Title: Sus scrofa MIA SH3 domain ER export factor 3 (MIA3)

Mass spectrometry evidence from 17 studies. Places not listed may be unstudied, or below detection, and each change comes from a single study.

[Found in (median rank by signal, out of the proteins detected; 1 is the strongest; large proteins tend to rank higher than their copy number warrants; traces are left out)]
• anterior pituitary cells [rank 290 of 6400 (1 study)]
• endometrium [rank 400 of 5100 (1 study)]
• pancreas [rank 1100 of 6500 (2 studies, 850 to 1400)]
• fermented sausage (Sus scrofa with Lactococcus lactis) [rank 660 of 1900 (1 study)]
• skeletal muscle [rank 460 of 780 (1 study)]
• granulosa cells [rank 1100 of 3700 (2 studies, 310 to 1900)]
• pancreatic ductal organoids [rank 1700 of 8300 (1 study)]
• left atrium [rank 1300 of 5200 (1 study)]
• left ventricle [rank 1400 of 5000 (1 study)]
• right atrium [rank 1400 of 5200 (1 study)]
• right ventricle [rank 1400 of 5000 (1 study)]
• stomach pylorus [rank 1100 of 3000 (1 study)]
• distal colon [rank 1300 of 3200 (1 study)]
• stomach fundus [rank 1200 of 2400 (1 study)]
• liver [rank 1600 of 3700 (2 studies, 1200 to 2000)]
• cecum [rank 1600 of 3500 (1 study)]
• ileum [rank 1600 of 3300 (1 study)]
• duodenum [rank 1700 of 3500 (1 study)]
• proximal colon [rank 1800 of 3500 (1 study)]
• kidney [rank 1800 of 3300 (1 study)]
• cerebral cortex [rank 2400 of 4600 (1 study)]
• jejunum [rank 2200 of 3500 (1 study)]
• lung [rank 2900 of 6100 (1 study)]
• caudate nucleus [rank 2900 of 5100 (1 study)]
• lung [rank 2900 of 4600 (1 study)]